**5alpha-Androstane-3beta,17alpha-diol disulfate**

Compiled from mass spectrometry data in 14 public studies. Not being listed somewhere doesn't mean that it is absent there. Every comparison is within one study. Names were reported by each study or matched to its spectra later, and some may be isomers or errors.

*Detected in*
- blood plasma (Homo sapiens)	10 studies
- blood serum (Homo sapiens)	3 studies
- urine (Homo sapiens)	3 studies
- feces (microbial community with Homo sapiens)	1 study

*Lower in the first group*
- during COVID-19 vs before COVID-19 diagnosis, in plasma of patients with COVID-19: 1.5× (n=86)